== Mus musculus Cidea Lipid transferase CIDEA ==

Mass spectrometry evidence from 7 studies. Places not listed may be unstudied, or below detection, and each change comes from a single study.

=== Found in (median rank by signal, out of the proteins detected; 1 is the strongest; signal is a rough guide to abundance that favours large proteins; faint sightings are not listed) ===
- adipose tissue [#2600 of 6500 (1 study)]
- brown adipose tissue [#2700 of 5400 (4 studies, 2400 to 2900)]

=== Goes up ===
- cold (5 °C) vs thermoneutral (30 °C), 3 weeks [subcutaneous white adipose tissue of male C57BL/6J mice]: quantified only in sWAT cold (n=5)

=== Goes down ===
- Emc3 knockout vs floxed control [brown adipose tissue of mice]: 1.7× (n=3)

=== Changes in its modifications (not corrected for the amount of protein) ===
- S207 phosphorylation (O70302): dexamethasone vs untreated, both insulin-stimulated [mouse 3T3-L1 adipocytes differentiated in culture]: 2.5× higher (n=4)
- S207 phosphorylation (O70302): TNF vs untreated, both insulin-stimulated [mouse 3T3-L1 adipocytes differentiated in culture]: 6.3× lower (n=4)
- S207 phosphorylation (O70302): dexamethasone vs untreated, both unstimulated [mouse 3T3-L1 adipocytes differentiated in culture]: 3.4× higher (n=4)